# At2g44310 Calcium-binding EF-hand family protein in Arabidopsis thaliana

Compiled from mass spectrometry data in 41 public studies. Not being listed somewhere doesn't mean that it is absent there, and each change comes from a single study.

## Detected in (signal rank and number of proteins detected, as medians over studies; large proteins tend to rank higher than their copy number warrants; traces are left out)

• dry seed  #460 of 2800 (1 study)
• seed  #650 of 4600 (2 studies, 510 to 800)
• leaf epidermis  #1100 of 3700 (1 study)
• seedling  #1400 of 4500 (12 studies, middle half 1200 to 1800)
• leaf epidermis (Arabidopsis thaliana with Fusarium graminearum)  #1300 of 3600 (1 study)
• root  #1600 of 5400 (2 studies, 1500 to 1700)
• cell suspension culture  #1600 of 4800 (1 study)
• whole plant  #1700 of 4600 (5 studies, 1300 to 3100)
• leaf  #1400 of 2600 (10 studies, middle half 700 to 1500)
• cultured cells  #2000 of 5100 (2 studies, 1700 to 2400)
• shoot  #1900 of 4500 (2 studies, 1800 to 2100)
• mature pollen  #2500 of 3700 (1 study)

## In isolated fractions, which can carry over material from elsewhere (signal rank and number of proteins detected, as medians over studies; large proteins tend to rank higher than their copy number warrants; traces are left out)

• germinating seed, heat-stable proteome  #98 of 490 (1 study)
• seedling, heat-stable proteome  #160 of 650 (1 study)
• hypocotyl, cytosol  #780 of 2900 (1 study)
• seed, monosomes  #1300 of 6300 (1 study)

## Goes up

• Cvi-0 vs Col-0, imbibed seeds, polysomal fraction [seeds of Arabidopsis thaliana accession Cvi-0 vs seeds of Arabidopsis thaliana accession Col-0]: 5.4-fold (n=3)
• 150 mM NaCl for 2 days vs untreated, in Col-0 [seedlings of Arabidopsis thaliana Col-0]: 1.8-fold (n=3)
• var1-1 mutant vs wild type, under cold stress at 12 °C [whole Arabidopsis thaliana plants]: 1.7-fold (n=3)
• carbon starvation vs control with carbon, in atg8 nine-gene mutant [Arabidopsis thaliana plants]: 1.6-fold (n=4)

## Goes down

• 96 h white light vs 0 h (etiolated) [whole seedlings of Arabidopsis thaliana Col-0 grown 3 days in the dark]: 1.7-fold (n=3)
• snap33-1 mutant vs wild type [12-day-old Arabidopsis thaliana seedlings]: 1.6-fold (n=3)